## Proteins co-purifying with Flag-tagged TET2 catalytic domain in human SW480 colon cancer cells

TET2 is a dioxygenase that oxidizes 5-methylcytosine in DNA, starting active demethylation. Human SW480 colorectal cancer cells were given a lentivirus carrying a Flag-tagged TET2 catalytic domain or an empty vector. Anti-FLAG immunoprecipitates from whole-cell lysates were compared by label-free mass spectrometry, so proteins enriched over the vector control are candidate TET2 partners. In SW480 cells TET2 sits mainly in the nucleus and lowers DNA methylation.

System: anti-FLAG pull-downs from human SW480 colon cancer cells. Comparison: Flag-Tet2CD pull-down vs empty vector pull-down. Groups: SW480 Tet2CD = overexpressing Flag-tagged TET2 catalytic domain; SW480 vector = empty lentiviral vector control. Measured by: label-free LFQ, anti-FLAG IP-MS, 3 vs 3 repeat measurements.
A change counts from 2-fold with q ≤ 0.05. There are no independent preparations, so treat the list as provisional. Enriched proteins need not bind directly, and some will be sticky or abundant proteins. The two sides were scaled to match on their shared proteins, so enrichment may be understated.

Of 2486 proteins tested, 80 were enriched.

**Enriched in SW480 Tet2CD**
- PSPC1; 16x, 3/3 agree
- AHNAK; 8.3x, 3/3 agree
- DCAF7; 5.3x, 3/3 agree
- CTSB; 5.2x, 3/3 agree
- S100A10; 4.6x, 3/3 agree
- HSPA1B/HSPA1A; 3.9x, 3/3 agree
- PDLIM5; 3.6x, 3/3 agree
- TUBB4A; 3.4x, 3/3 agree
- HSPD1; 3.2x, 3/3 agree
- HSPA8; 2.9x, 3/3 agree
- MYH14; 2.4x, 3/3 agree
- ANXA2/ANXA2P2; 2.3x, 3/3 agree
- PPL; 2.3x, 3/3 agree
- GMFG; 2.2x, 3/3 agree
- LLGL1; 2.1x, 3/3 agree
- NONO; 2x, 3/3 agree

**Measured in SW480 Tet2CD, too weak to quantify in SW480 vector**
- TET2; 3/3 replicates
- OGT; 3/3 replicates
- SAP25; 3/3 replicates
- SIN3A; 3/3 replicates
- PROSER1; 3/3 replicates
- TKTL1; 3/3 replicates
- CENPF; 3/3 replicates
- RNF123; 3/3 replicates
- SUDS3; 3/3 replicates
- SAP130; 3/3 replicates
- SAP30; 3/3 replicates
- BRMS1L; 3/3 replicates
- BPTF; 3/3 replicates
- UBAC1; 3/3 replicates
- BRMS1; 3/3 replicates
- SNRPG/SNRPGP15; 3/3 replicates
- BCKDHA; 3/3 replicates
- IDE; 3/3 replicates
- ARPP19; 3/3 replicates
- TAX1BP3; 3/3 replicates
- CDA; 3/3 replicates
- SMS; 3/3 replicates
- PFDN1; 3/3 replicates
- NDUFAB1; 3/3 replicates
- FH; 3/3 replicates
- HSPA2; 3/3 replicates
- PHF1; 3/3 replicates
- ANXA4; 3/3 replicates
- PSMB9; 3/3 replicates
- TPM2; 3/3 replicates
- GLG1; 3/3 replicates
- GFPT1; 3/3 replicates
- TFG; 3/3 replicates
- ACSS2; 3/3 replicates
- ZNF207; 3/3 replicates
- ERP44; 3/3 replicates
- HMOX2; 3/3 replicates
- ANKRD12; 3/3 replicates
- POLR2C; 3/3 replicates
- GRN; 3/3 replicates
- CRIP2; 3/3 replicates
- ING2; 3/3 replicates
- FRMD4A; 3/3 replicates
- TSN; 3/3 replicates
- ARID4B; 3/3 replicates
- UQCRC1; 3/3 replicates
- AGL; 3/3 replicates
- PGM3; 3/3 replicates
- TNS3; 3/3 replicates
- Q96DP0 – cDNA FLJ31479 fis, clone NT2NE2001634, moderately similar to NADH-UBIQUINONE OXIDOREDUCTASE 9 KD SUBUNIT; 3/3 replicates
- PDLIM2; 3/3 replicates
- PAFAH1B1; 3/3 replicates
- MRPS35; 3/3 replicates
- CCDC12; 3/3 replicates
- MRPS2; 3/3 replicates
- COPS8; 3/3 replicates
- MEAF6; 3/3 replicates
- GKAP1; 3/3 replicates
- SUPV3L1; 3/3 replicates
- SHPK; 3/3 replicates
- SF3B4; 3/3 replicates
- DLG1; 3/3 replicates
- CMPK1; 3/3 replicates
- AP3B2; 3/3 replicates

Several subunits of the SIN3A–HDAC corepressor complex (SIN3A, SAP25, SAP30, SAP130, SUDS3, ARID4B) were found only with the bait, as were OGT and PROSER1, which are established TET partners; among proteins also detected in the control, the paraspeckle protein PSPC1 was the most enriched. Chaperones such as HSPA1A/B, HSPA8 and HSPD1 often bind overexpressed tagged proteins and may not be specific partners. The replicates are repeated injections of one pull-down per condition.